Title: PC 22:0_18:2

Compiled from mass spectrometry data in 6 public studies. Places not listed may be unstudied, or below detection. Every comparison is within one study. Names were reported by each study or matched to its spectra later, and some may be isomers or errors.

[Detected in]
• ear skin (Mus musculus) [2 studies]
• basal ganglia (Mus musculus) [2 studies]
• cerebellum (Mus musculus) [2 studies]
• cerebral cortex (Mus musculus) [2 studies]
• hippocampus (Mus musculus) [2 studies]
• hypothalamus (Mus musculus) [2 studies]
• medulla (Mus musculus) [2 studies]
• midbrain (Mus musculus) [2 studies]
• pons (Mus musculus) [2 studies]
• thalamus (Mus musculus) [2 studies]
• skeletal muscle (Danio rerio) [1 study]
• small intestine (Mus musculus) [1 study]
• olfactory bulb (Mus musculus) [1 study]
• liver (Mus musculus) [1 study]
• aerial parts (Solanum melongena) [1 study]

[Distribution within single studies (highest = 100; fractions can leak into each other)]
• Mus musculus: medulla 100, pons 87, thalamus 72, cerebellum 71, down to hippocampus 20

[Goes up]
• ear skin of mice at 8 weeks of age; Spade vs wild type at 8 weeks: 1.9× (n=4)
• ear skin of mice at 10 weeks of age; Spade vs wild type at 10 weeks: 1.6× (n=3)
• ear skin of mice at 4 weeks of age; Spade vs wild type at 4 weeks: 1.5× (n=3)

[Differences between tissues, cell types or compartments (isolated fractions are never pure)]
• brain regions of 92-week-old wild-type C57BL/6N mice; cerebellum vs cerebral cortex: 1.8× higher (n=16)